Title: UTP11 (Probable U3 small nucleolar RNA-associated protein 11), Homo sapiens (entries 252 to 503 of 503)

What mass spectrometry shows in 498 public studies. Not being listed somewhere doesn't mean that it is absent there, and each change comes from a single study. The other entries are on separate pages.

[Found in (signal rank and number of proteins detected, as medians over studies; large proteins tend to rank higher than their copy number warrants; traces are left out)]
T47D cells — rank 3300 of 5600 (1 study)
iPSC-derived cardiomyocyte differentiation culture — rank 2900 of 4400 (1 study)
SK-N-BE(2)-C cells — rank 3000 of 4700 (1 study)
iPSC-derived microglia — rank 3600 of 6500 (1 study)
iPSC-derived neural cells — rank 4100 of 8300 (1 study)
PC-3 cells — rank 3800 of 7200 (6 studies, 2800 to 5700)
colon cancer cells — rank 3500 of 6100 (1 study)
naive T cells — rank 3300 of 5400 (1 study)
Mast97 cells — rank 4200 of 8700 (1 study)
SCC13 cells — rank 3000 of 4400 (1 study)
GP2d cells — rank 3600 of 6200 (1 study)
HEL cells — rank 3400 of 5500 (1 study)
KBM-7 cells — rank 3900 of 7500 (1 study)
OCI-Ly1 cells — rank 4000 of 7900 (1 study)
SKM-1 cells — rank 3500 of 6000 (1 study)
A-498 cells — rank 3900 of 7400 (1 study)
KM12C cells — rank 3800 of 6800 (1 study)
MM6 cells — rank 3600 of 5900 (1 study)
peripheral blood mononuclear cells — rank 3700 of 6500 (2 studies, 3400 to 4000)
BT-549 cells — rank 4000 of 7500 (1 study)
HFF-1 cells (Homo sapiens with Human betaherpesvirus 5) — rank 3300 of 5100 (1 study)
N/TERT keratinocytes — rank 3200 of 4700 (1 study)
EOL-1 cells — rank 3600 of 5900 (1 study)
AGS cells — rank 3400 of 5300 (3 studies, 3400 to 5100)
KG-1 cells — rank 3700 of 6000 (1 study)
pelvis — rank 3500 of 5400 (1 study)
HFFF-TERT fibroblasts (Homo sapiens with human cytomegalovirus) — rank 3600 of 5800 (1 study)
A375R cells — rank 3600 of 5600 (1 study)
LNCaP cells — rank 3800 of 6400 (4 studies, 2600 to 4900)
MM.1S cells — rank 3500 of 5400 (5 studies, 1700 to 4600)
microglia — rank 4100 of 7200 (1 study)
dermal fibroblasts — rank 3700 of 5900 (1 study)
A549-ACE2 cells (Homo sapiens with Severe acute respiratory syndrome-related coronavirus) — rank 3600 of 5700 (1 study)
SW1463 cells — rank 4500 of 8600 (1 study)
SW1990 cells — rank 4000 of 7000 (1 study)
lung — rank 4500 of 8800 (1 study)
peripheral blood leukemia cells — rank 3600 of 5700 (2 studies, 3500 to 3700)
IGROV1 cells — rank 3500 of 5200 (1 study)
KG-1a cells — rank 3700 of 6000 (1 study)
ME-1 cells — rank 3700 of 5800 (1 study)
GAMG cells — rank 4000 of 7000 (2 studies, 3600 to 4500)
ES-2 cells — rank 3400 of 4800 (1 study)
LPS141 cells — rank 4000 of 6600 (1 study)
MelJuSo cells — rank 4000 of 6700 (1 study)
cholangiocytes — rank 4300 of 7500 (1 study)
ovarian tumor — rank 4300 of 7300 (1 study)
EGI-1 cells — rank 3800 of 5800 (1 study)
iPSC-derived astrocytes — rank 3600 of 5200 (1 study)
cerebral organoids — rank 4400 of 7700 (2 studies, 3600 to 5300)
NB4 cells — rank 3900 of 6000 (1 study)
OE33 cells — rank 3800 of 5500 (1 study)
metastatic pancreatic ductal adenocarcinoma tumor — rank 4300 of 7000 (1 study)
Mono-Mac-6 cells — rank 4000 of 6000 (1 study)
skin tumor — rank 4200 of 6500 (1 study)
DU145 cells — rank 4000 of 6000 (1 study)
SET-2 cells — rank 4000 of 5900 (1 study)
OCI-AML5 cells — rank 4000 of 5900 (1 study)
UT-7 cells — rank 4000 of 5900 (1 study)
iPSC-derived myoblasts — rank 4000 of 5700 (1 study)
RS4;11 cells — rank 4000 of 5800 (1 study)
colon organoids — rank 4600 of 7500 (1 study)
ML-2 cells — rank 4000 of 5800 (1 study)
umbilical vein endothelial cells — rank 4200 of 6300 (2 studies, 3800 to 4600)
tumor — rank 4200 of 6200 (1 study)
LP-1 cells — rank 4800 of 8100 (1 study)
HFF-1 cells — rank 4600 of 7200 (2 studies, 3700 to 5500)
liver sinusoidal endothelial cells — rank 4500 of 6800 (1 study)
Flp-In 293 cells — rank 4800 of 7700 (1 study)
OECM-1 cells — rank 4600 of 6700 (1 study)
MFM223 and MDA-MB-231 cells — rank 4700 of 6900 (1 study)
NCI-H929 cells — rank 5300 of 8500 (1 study)
JJN-3 cells — rank 5300 of 8400 (1 study)
retinal pigment epithelium — rank 4900 of 7100 (1 study)
HMC3 cells — rank 5300 of 8100 (2 studies)
iPSC-derived dopaminergic neurons — rank 5600 of 8800 (1 study)
mammary xenograft tumor (Homo sapiens with Mus musculus) — rank 5500 of 8300 (1 study)
NCI-H660 cells — rank 5900 of 9500 (1 study)
OPM-2 cells — rank 5500 of 8100 (1 study)
lymphoma cell lines — rank 5900 of 9100 (1 study)
aortic endothelial cells — rank 5700 of 8600 (1 study)
kidney endothelial cells — rank 5700 of 8500 (1 study)
brain endothelial cells — rank 5800 of 8500 (1 study)
HEK293 Flp-In cells — rank 5800 of 8400 (1 study)
lentoid bodies — rank 6000 of 8700 (1 study)

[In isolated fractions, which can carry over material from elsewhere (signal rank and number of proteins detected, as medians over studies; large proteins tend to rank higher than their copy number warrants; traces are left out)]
RPE1 cells, chromatin — rank 280 of 4600 (1 study)
H1299 cells, nuclear inclusions — rank 270 of 3300 (1 study)
HCT116 cells, nucleoli — rank 190 of 970 (1 study)
HEK293 cells, Sarkosyl-soluble fraction — rank 480 of 3300 (1 study)
HEK293 cells, nucleoplasm — rank 640 of 3400 (1 study)
U2OS cells, chromatin — rank 690 of 3600 (2 studies, 570 to 810)
ARH-77 cells, cell surface — rank 570 of 2500 (1 study)
HCT116 cells, nucleus — rank 720 of 2700 (1 study)
fibroblasts, nucleus — rank 1200 of 6600 (1 study)
fibroblasts, nucleus (Homo sapiens with Murine respirovirus) — rank 1200 of 6600 (1 study)
IMR-90 cells, insoluble fraction — rank 1300 of 7300 (1 study)
HEK293T cells, microsomes — rank 1200 of 5600 (1 study)
Huh7 cells, nucleus — rank 1100 of 4200 (1 study)
RPMI 8226 cells, cell surface — rank 960 of 3400 (1 study)
KBM-7 cells, chromatin — rank 950 of 3200 (1 study)
foreskin fibroblasts, nucleus — rank 1200 of 4500 (1 study)
naive pluripotent stem cells, chromatin — rank 1500 of 5600 (1 study)
iPSC-derived cardiac fibroblast matrix, decellularized extracellular matrix — rank 1600 of 5700 (1 study)
engineered vascular tissue, ECM-enriched extract (guanidine) — rank 2300 of 7800 (1 study)

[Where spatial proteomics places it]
nucleus — NCI-H1568 cells, NCI-H1975 cells, NCI-H2009 cells, NCI-H727 cells, Flp-In 293 cells, U2OS cells, iNeurons, HCT116 cells

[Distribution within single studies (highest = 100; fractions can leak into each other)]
induced pluripotent stem cells 100, embryoid bodies 78, foreskin fibroblasts 53
PLB-985 cells 100, HEL92.1.7 cells 82, HL-60 cells 76, U-937 cells 73, down to UT-7 cells 39
KYSE-270 cells 100, SU.86.86 cells 89, COR-L24 cells 53, TT cells 35
HCT116 cells 100, U2OS cells 85, HEK293T cells 64, RPE1 cells 56
MIA PaCa-2 cells 100, HPAC cells 54, PANC-1 cells 46, SW1990 cells 36, down to AsPC-1 cells 13
GIN28 cells 100, astrocytes 85, GIN8 cells 77, GIN31 cells 39
fractions of neural stem cells: nucleus 100, whole 31, cytosol 24
fractions of HEK293T cells: microsomes 100, REEP5-positive ER membrane vesicles 46, whole 32

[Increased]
NS1 G184R vs NS1 G184 virus (S103/I106 background) — human A549 cells — 1.7-fold (n=6)
NS1 G184R vs NS1 G184 virus (F103/M106 background) — human A549 cells — 1.9-fold (n=6)
RTCB knockout vs non-targeting control, both pre-treated with interferon alpha — human A549 lung adenocarcinoma cells pre-treated with interferon alpha — 1.7-fold (n=4)
invasive carcinoma vs FOXJ1-negative epithelium — laser-microdissected epithelial cells from human fallopian tube lesions and high-grade serous carcinoma — 1.7-fold (n=6)
MRPS31 knockout vs wild type — human HEK293 cells — 1.8-fold (n=4)
MG132 vs DMSO in complete medium — human HEK293T cells — 2.3-fold (n=4)
MLN4924 vs DMSO in complete medium — human HEK293T cells — 2-fold (n=4)
MG132 vs DMSO in cysteine-free medium — human HEK293T cells — 4.2-fold (n=4)
MLN4924 vs DMSO in cysteine-free medium — human HEK293T cells — 1.5-fold (n=4)
HCMV infection (72 h) vs mock, in wild-type cells — human HFF-1 foreskin fibroblasts — 1.6-fold (n=4)
HCMV infection (72 h) vs mock, in ZAP knockout cells — human HFF-1 foreskin fibroblasts — 1.5-fold (n=4)
MG132 (from 2 h after infection) vs no MG132, in vaccinia virus infection at 12 h — human HFFF-TERT fibroblasts — 1.6-fold (n=3)
narciclasine (24 h) vs DMSO — human HMC3 microglial cells — 1.6-fold (n=3)
50 µM mitragynine (24 h) vs DMSO vehicle — human HT-29 colorectal adenocarcinoma cells — 1.9-fold (n=5)
MERS-CoV infection (24 h) vs mock — human Huh7 hepatoma cells — 1.4-fold (n=3)
iPSC 201B7 vs parental dermal fibroblasts — human induced pluripotent stem cells 201B7 vs human dermal fibroblasts HDF1388 in culture — 3.5-fold (n=3)
activation for 18 h vs unstimulated — human Jurkat T cells — 1.5-fold (n=3)
MYLIP knockdown vs non-targeting control — lysosomes isolated by Lyso-IP from human K562 CRISPRi cells (total lysosomal extract) — 1.4-fold (n=3)
stimulation (anti-CD3/CD28, IL-12, IL-18, 18 h) vs IL-2 only — IL-2 expanded human MAIT cells isolated from blood and cultured — 1.5-fold (n=4)
co-culture with neural progenitor cells vs spheroids alone — human MCF-7 breast cancer cells FACS-sorted from 3D spheroids — 2.6-fold (n=4)
JPH203 vs untreated — human MIA PaCa-2 pancreatic cancer cells — 1.3-fold (n=3)
ALKAL2 with lorlatinib vs ALKAL2 alone, 24 h — human NB1 neuroblastoma cells — 1.5-fold (n=2)
PRLX-93936 (500 nM, 10 h) vs DMSO — human PANC-1 pancreatic cancer cells — 1.7-fold (n=3)
12 h after enzymatic dissociation vs undissociated monolayer — human induced pluripotent stem cell-derived retinal pigment epithelium monolayers — 1.3-fold (n=3)
48 h after enzymatic dissociation vs undissociated monolayer — human induced pluripotent stem cell-derived retinal pigment epithelium monolayers — 1.6-fold (n=3)
FT671 vs DMSO, undifferentiated — human SH-SY5Y neuroblastoma cells — 1.5-fold (n=3)
TBXT-inhibiting DARPin D4 vs control DARPin E3_5, both with non-targeting sgRNA — human UM-Chor1 chordoma cells expressing Cas9 — 1.8-fold (n=3)

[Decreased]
22Rv1 prostate cancer cells vs benign RWPE-1 cells, both in MEM — human 22Rv1 prostate cancer cells vs human RWPE-1 benign prostate epithelial cells — 1.5-fold (n=3)
PR8 wild-type influenza A virus infection vs mock — human A549 cells — 1.8-fold (n=6)
PR8 virus with NS1 F103/M106 infection vs mock — human A549 cells — 1.9-fold (n=6)
osteogenic induction for 14 days vs growth medium (day 0), mock control cells — human ASC/TERT1 adipose-derived mesenchymal stem cells carrying an empty vector — 2.3-fold (n=3)
6 h after induction vs uninduced, both DMSO vehicle — chromatin fraction of human BLaER1 cells — quantified only in 0 h DMSO (n=3)
colorectal cancer vs adenoma — colorectal carcinoma tissue vs colorectal adenoma tissue — 2.1-fold (n=30)
1% O2 vs 20% O2 for 7 days — primary human coronary artery endothelial cells cultured for 7 days — quantified only in 20% O2 (n=5)
cortical organoids (IDMA medium) vs undifferentiated iPSCs — 10-week cortical organoids differentiated from human induced pluripotent stem cells vs human induced pluripotent stem cells (UCLiOO017-A-1 line) — 5.6-fold (n=3)
cortical organoids (BrainPhys medium) vs undifferentiated iPSCs — 10-week cortical organoids differentiated from human induced pluripotent stem cells vs human induced pluripotent stem cells (UCLiOO017-A-1 line) — 9.6-fold (n=3)
FBL knockdown vs scrambled control, 96 h — cultured human cells — 1.4-fold (n=3)
embryoid bodies vs iPSCs — embryoid bodies differentiated from human hi12 iPSCs vs human hi12 induced pluripotent stem cells — 1.3-fold (n=3)
embryoid body differentiation vs undifferentiated stem cells — embryoid bodies differentiated from human HS980 embryonic stem cells vs human HS980 embryonic stem cells — 1.4-fold (n=3)
polychromatophilic stage vs late basophilic stage — FACS-sorted erythroid cells from in vitro differentiation of human CD34+ hematopoietic stem and progenitor cells — 1.6-fold (n=4)
orthochromatic stage vs polychromatophilic stage — FACS-sorted erythroid cells from in vitro differentiation of human CD34+ hematopoietic stem and progenitor cells — 1.8-fold (n=4)
gefitinib-resistant HCC827/GR vs parental HCC827 — human HCC827 lung adenocarcinoma cells — 2.6-fold (n=3)
CSC-enriched spheroids in serum-free 3D culture vs adherent parental cells in serum-containing medium — human HCT116 colorectal cancer cells — 20-fold (n=3)
chronic heat stress 39 °C for 4 days vs 37 °C, Hsp90α knockout — human HEK293T cells — 2.3-fold (n=3)
chronic heat stress 39 °C for 4 days vs 37 °C, Hsp90β knockout — human HEK293T cells — 2-fold (n=3)
14 days on 3D PDMS scaffolds vs day 0 — CD34-positive hematopoietic stem cells from mobilized peripheral blood of healthy donors, expanded in vitro — 1.7-fold (n=4)
MVA infection (12 h) vs mock-infected — human HFFF-TERT telomerase-immortalised foreskin fibroblasts — 1.4-fold (n=2)
MVA infection (18 h) vs mock-infected — human HFFF-TERT telomerase-immortalised foreskin fibroblasts — 1.4-fold (n=2)
DMAG-17 (3 days) vs untreated — proliferative early-passage human IMR90 lung fibroblasts — 1.9-fold (n=3)
Ngn2-induced neurons (18 days) vs hiPSCs — human hiPSC-derived Ngn2-induced neurons vs human hiPSCs — 1.7-fold (n=2)
day 1 vs day 0 of neuronal differentiation — H9 human embryonic stem cells differentiating into induced neurons by NGN2 induction — 1.3-fold (n=2)
day 2 vs day 0 of neuronal differentiation — H9 human embryonic stem cells differentiating into induced neurons by NGN2 induction — 2-fold (n=2)
day 4 vs day 0 of neuronal differentiation — H9 human embryonic stem cells differentiating into induced neurons by NGN2 induction — 2.2-fold (n=2)
day 6 vs day 0 of neuronal differentiation — H9 human embryonic stem cells differentiating into induced neurons by NGN2 induction — 2.4-fold (n=2); this study has 3 more such comparisons
day 7 of neuronal induction vs undifferentiated iPSCs — human iPSC-derived cells carrying doxycycline-inducible NGN2, cultured feeder-free — 2-fold (n=3)
day 14 of neuronal induction vs undifferentiated iPSCs — human iPSC-derived cells carrying doxycycline-inducible NGN2, cultured feeder-free — 1.8-fold (n=3)
day 60 vs day 5 of maturation, cTnC D65A mutant — human iPSC-derived cardiomyocytes — 4.7-fold (n=3)
iPSC-derived endothelial cells (day 21) vs undifferentiated iPSCs — human iPSC-derived endothelial cells vs human induced pluripotent stem cells — 12-fold (n=3)
day 17 of differentiation vs day 0 — human induced pluripotent stem cells differentiated into keratinocytes in culture — 2.7-fold (n=5)
day 7 of neuronal differentiation vs undifferentiated iPSCs — human KOLF2.1J iPSCs differentiated into neurons in culture — 1.5-fold (n=5)
day 10 of neuronal differentiation vs undifferentiated iPSCs — human KOLF2.1J iPSCs differentiated into neurons in culture — 2.2-fold (n=5)
day 14 of neuronal differentiation vs undifferentiated iPSCs — human KOLF2.1J iPSCs differentiated into neurons in culture — 2.3-fold (n=5)
day 21 of neuronal differentiation vs undifferentiated iPSCs — human KOLF2.1J iPSCs differentiated into neurons in culture — 2.7-fold (n=5)
day 28 of neuronal differentiation vs undifferentiated iPSCs — human KOLF2.1J iPSCs differentiated into neurons in culture — 3.1-fold (n=5)
day 17 of differentiation vs day 0 iPSCs — human Ff-I01 iPSCs differentiated into hepatocyte-like cells in 2D culture — 1.5-fold (n=2)
day 21 of differentiation vs day 0 iPSCs — human Ff-I01 iPSCs differentiated into hepatocyte-like cells in 2D culture — 1.5-fold (n=3)
pitavastatin (24 h) vs DMSO, in LacZ-expressing cells — chronically BRAF-inhibitor adapted human K029A melanoma cells — 1.3-fold (n=3)
ATP6V1E1 knockdown vs non-targeting control — lysosomes isolated by Lyso-IP from human K562 CRISPRi cells (total lysosomal extract) — 1.4-fold (n=3)
10 nM R1881 vs ethanol vehicle — human LNCaP cells grown in charcoal-stripped serum medium — 1.6-fold (n=3)
TGF-β1 (10 days) vs untreated — human MCF10A cells — 1.7-fold (n=2)
long-term estrogen-deprived (LTED) cells in their own estrogen-free medium vs parental cells in normal medium — human MCF7 breast cancer cells — 1.5-fold (n=3)
palbociclib (7 days) vs DMSO, in serum-containing medium — human MDA-MB-231 breast cancer cells — 2.3-fold (n=2)
palbociclib (7 days) vs DMSO, serum-free medium for the last 24 h — human MDA-MB-231 breast cancer cells — 1.9-fold (n=3)
PROTAC 43 (100 nM, 5 h) vs DMSO — human MV4-11 leukemia cells — 1.5-fold (n=4)
PROTAC 43 pretreatment vs DMSO pretreatment, both followed by a1dj (10 nM, 2 h) — human MV4-11 leukemia cells — 1.6-fold (n=4)
day 10 vs day 1 of differentiation, without IGF1 — primary human myotubes differentiated in culture from skeletal muscle myoblasts in serum-free medium — 2.1-fold (n=4)
day 10 vs day 1 of differentiation, with IGF1 — primary human myotubes differentiated in culture from skeletal muscle myoblasts in serum-free medium — 2.5-fold (n=4)
wheldone (1 µM, 24 h) vs DMSO — human OV231 ovarian cancer cells — 1.5-fold (n=3)
RMC-7977 (168 h) vs DMSO — human PANC-1 pancreatic cancer cells — 1.5-fold (n=3)
500 nM brequinar (24 h) vs DMSO — human PaTu-8902 pancreatic cancer cells — 1.8-fold (n=3)
5 uM brequinar (24 h) vs DMSO — human PaTu-8902 pancreatic cancer cells — 5.4-fold (n=3)
500 nM brequinar (7 days) vs DMSO — human PaTu-8902 pancreatic cancer cells — 2.6-fold (n=3)
5 uM brequinar (7 days) vs DMSO — human PaTu-8902 pancreatic cancer cells — 4.6-fold (n=3)
5 uM brequinar (24 h) vs DMSO — human PaTu-8988T pancreatic cancer cells — 7.7-fold (n=3)
day 3 vs day 0 of neuronal induction, 2D culture — human ReNcell neural stem cells differentiated into neurons — 1.5-fold (n=2)
day 8 vs day 0 of neuronal induction, 2D culture — human ReNcell neural stem cells differentiated into neurons — 2.2-fold (n=2)
day 18 vs day 0 of neuronal induction, 2D culture — human ReNcell neural stem cells differentiated into neurons — 2.5-fold (n=2)
day 3 vs day 0 of neuronal induction, 3D culture — human ReNcell neural stem cells differentiated into neurons — 1.6-fold (n=2); this study has 2 more such comparisons
retinoic acid (7 days) vs vehicle — human SH-SY5Y neuroblastoma cells — quantified only in vehicle 7 d (n=3)
differentiated vs undifferentiated, wild type — human SH-SY5Y neuroblastoma cells — 2.3-fold (n=3)
3D culture vs 2D culture — human SK-HEP-1 hepatocellular carcinoma cells — 1.6-fold (n=4)
500 nM decitabine vs untreated — human SKOV3-IP1 ovarian cancer cells — 1.7-fold (n=3)
8 days vs 0 min of differentiation — human pluripotent stem cells differentiating into cerebral organoids — 1.4-fold (n=4)
Semliki Forest virus infection vs mock — human THP-1 cells — 2.5-fold (n=4)
MVA infection (4 h) vs mock-infected (4 h) — PMA-differentiated human THP-1 macrophages — 1.4-fold (n=2)
MVA infection (12 h) vs mock-infected (12 h) — PMA-differentiated human THP-1 macrophages — 1.4-fold (n=2)
MVA infection with cytosine arabinoside (12 h) vs mock-infected (12 h) — PMA-differentiated human THP-1 macrophages — 1.4-fold (n=2)
prostratin vs untreated — human U1 promonocytic cells latently infected with HIV-1 — 1.5-fold (n=3)
DON vs untreated — human U1 promonocytic cells latently infected with HIV-1 — 1.9-fold (n=3)
DON plus prostratin vs untreated — human U1 promonocytic cells latently infected with HIV-1 — 2-fold (n=3)
DON vs untreated — human U937 promonocytic cells — 1.3-fold (n=3)
DON plus prostratin vs untreated — human U937 promonocytic cells — 1.3-fold (n=3)
aging vs control — human WI-38 fibroblast cells — 1.7-fold

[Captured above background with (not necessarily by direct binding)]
anti-SND1 pull-down vs IgG, uninfected cells — co-immunoprecipitations from human A549-ACE2 cells — 3.1-fold (n=2)
anti-SND1 pull-down vs IgG, SARS-CoV-2 infected cells — co-immunoprecipitations from human A549-ACE2 cells — 2.1-fold (n=2)
GFP-ELOF1 pull-down vs GFP alone, untreated — GFP pull-downs from chromatin-enriched fractions of human cells — 2.3-fold (n=4)
mutant GFP-ELOF1 pull-down vs GFP alone, untreated — GFP pull-downs from chromatin-enriched fractions of human cells — 5-fold (n=4)
PHB2-BirA*-Flag pull-down vs BirA*-Flag alone — streptavidin pull-downs from human cultured cells expressing BirA*-Flag fusions — 13-fold (n=3)
guanidine-extracted ECM-enriched fraction vs tissue lysis buffer soluble fraction — engineered vascular tissues (fibrin-based 3D hydrogels) from primary human aortic smooth muscle cells, deglycosylated — 19-fold (n=7)
BirA*-ARGLU1 pull-down vs BirA* alone, both vehicle-treated — BioID streptavidin pull-downs of BirA*-ARGLU1 from human Flp-In T-REx 293 cells vs streptavidin pull-downs of BirA* control from human Flp-In T-REx 293 cells — quantified only in ARGLU1 vehicle (n=2)
RNase H digestion of full-length 45S rRNA vs no RNase H — UV-crosslinked human HCT116 cells, RNA-crosslinked proteins released by targeted RNase H digestion — 2-fold (n=4)
UTP4-GFP pull-down vs control — anti-GFP pull-downs from human HCT116 cells — 7-fold (n=3)
PES1-GFP pull-down vs untagged control — anti-GFP pull-downs from human HCT116 cells — 4.5-fold (n=5)
full-length RNPS1-UltraID vs NLS-UltraID control — streptavidin pull-downs of biotinylated proteins from human HEK293 Flp-In T-REx cells expressing Myc-UltraID constructs — quantified only in RNPS1 full-length (n=4)
organic solvent extraction followed by Ti4+-IMAC capture vs total cell lysate — human 293T cells — 13-fold (n=3)
BioID-Myc-EYA4 pull-down vs BioID-Myc alone — streptavidin pull-downs of biotinylated proteins from human HEK293T cells expressing BioID-Myc constructs — 19-fold (n=4)
ERalpha ChIP vs IgG control — anti-ERalpha chromatin immunoprecipitates from human MCF-7 cells vs anti-IgG chromatin immunoprecipitates from human MCF-7 cells — 2.8-fold (n=3)
TurboID-TRIM52 pull-down vs TurboID-EGFP pull-down, both with epoxomicin — streptavidin pull-downs of biotinylated proteins from human RKO cells expressing TurboID-TRIM52 vs streptavidin pull-downs of biotinylated proteins from human RKO cells expressing TurboID-EGFP — 3.7-fold (n=3)
GFP-FAM111A wild type with doxycycline vs no doxycycline — GFP-Trap pull-downs from human U2OS cells with doxycycline-inducible GFP-FAM111 constructs — 5-fold (n=3)

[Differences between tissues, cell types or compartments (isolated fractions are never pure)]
nucleus vs cytosol, resting cells — Homo sapiens CD4+ T cells — 9-fold higher (n=3)
fibroblasts vs iPSCs — Homo sapiens — 1.7-fold lower (n=3)
foreskin fibroblasts vs H9 embryonic stem cells — Homo sapiens — 1.3-fold lower (n=3)
foreskin fibroblasts vs HS980 embryonic stem cells — Homo sapiens — 1.5-fold lower (n=3)
nuclear vs cytoplasmic fraction, mock-infected — Homo sapiens foreskin fibroblasts — quantified only in Nucleus mock (n=3)
nuclear fraction vs cytoplasmic fraction — Homo sapiens HEK293F cells — quantified only in nucleus input (n=4)
microsomes vs cell lysate — human HEK293T cells expressing cleavable epitope-tagged REEP5 — 2.9-fold higher (n=3)
nucleus vs whole cell input — human neural stem cells — 2.7-fold higher (n=4)
nucleus vs cytosol — human neural stem cells — 4.1-fold higher (n=4)

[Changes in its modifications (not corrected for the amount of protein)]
S241 phosphorylation (Q9Y3A2): 30 min anti-IgM stimulation vs unstimulated, both with DMSO solvent — human BL-2 Burkitt lymphoma cells — 1.6-fold lower (n=2)
S241 phosphorylation (Q9Y3A2): vvDD-IL2 vaccinia virus infection vs mock — human PANC-1 pancreatic carcinoma cells — 1.6-fold lower (n=4)
S241 phosphorylation (Q9Y3A2): copanlisib (24 h) vs vehicle control (24 h) — human pancreatic ductal adenocarcinoma cells — 2.1-fold lower (n=3)
S241 phosphorylation (Q9Y3A2): copanlisib plus subasumstat (24 h) vs vehicle control (24 h) — human pancreatic ductal adenocarcinoma cells — 1.9-fold lower (n=3)
S241 phosphorylation (Q9Y3A2): USP7 inhibitor (2 h) vs untreated — human retinal pigment epithelial cells — 1.4-fold lower (n=3)
S241 phosphorylation (Q9Y3A2): okadaic acid vs untreated — human retinal pigment epithelial cells — 1.6-fold lower (n=3)
S241 phosphorylation (Q9Y3A2): DYRK1A(WT)-SFB overexpression vs parental — human RPE-1 retinal pigment epithelial cells — 3.2-fold lower (n=4)
S241 phosphorylation (Q9Y3A2): kinase-dead DYRK1A(K188R)-SFB vs wild-type DYRK1A-SFB overexpression — human RPE-1 retinal pigment epithelial cells — 3.1-fold higher (n=4)
S241 phosphorylation (Q9Y3A2): 4 days vs 0 min of differentiation — human pluripotent stem cells differentiating into cerebral organoids — 1.6-fold lower (n=4)
S241 phosphorylation (Q9Y3A2): 8 days vs 0 min of differentiation — human pluripotent stem cells differentiating into cerebral organoids — 1.8-fold lower (n=4)
S241 phosphorylation (Q9Y3A2): ionizing irradiation vs untreated, RNA-Bee lysis — human U2OS osteosarcoma cells — 2-fold lower (n=3)
T90 phosphorylation (Q9Y3A2): 30 min anti-IgM stimulation vs unstimulated, both with DMSO solvent — human BL-2 Burkitt lymphoma cells — 1.4-fold lower (n=2)